== Glutarate 2-hydroxylase (glaH) in Pseudomonas putida ==

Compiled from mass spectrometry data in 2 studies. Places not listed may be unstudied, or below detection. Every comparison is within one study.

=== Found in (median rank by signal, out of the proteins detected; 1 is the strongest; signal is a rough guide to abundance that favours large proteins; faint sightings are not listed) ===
• cultured cells	#1500 of 2600 (1 study)

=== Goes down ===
• p-coumarate added to D-alanine and L-malate vs D-alanine and L-malate alone — engineered Pseudomonas putida KT2440 strain grown in M9 minimal medium — quantified only in alanine + malate (n=3)
• 30 mM NaF vs no NaF in PP_3125 deletion — Pseudomonas putida KT2440 cells in early exponential growth — 1.8-fold (n=3)
• 0.2 mM NaF vs no NaF in crcB deletion — Pseudomonas putida KT2440 cells in early exponential growth — 1.7-fold (n=3)